== raw, Raw, isoform A in Drosophila melanogaster [Q9VLI4] ==

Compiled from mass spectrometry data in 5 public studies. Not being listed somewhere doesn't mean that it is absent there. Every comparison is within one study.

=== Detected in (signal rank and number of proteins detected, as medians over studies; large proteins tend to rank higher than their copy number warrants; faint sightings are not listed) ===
* head  no. 1900 of 5800 (2 studies, 1800 to 1900)
* prepupa  no. 2900 of 6900 (1 study)
* whole body  no. 2500 of 4300 (2 studies, 1300 to 3700)
* larva  no. 3400 of 5000 (1 study)

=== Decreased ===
* Drosophila S2R+ cells | Fl(2)d knockdown vs lacZ control knockdown | 1.6× (n=4)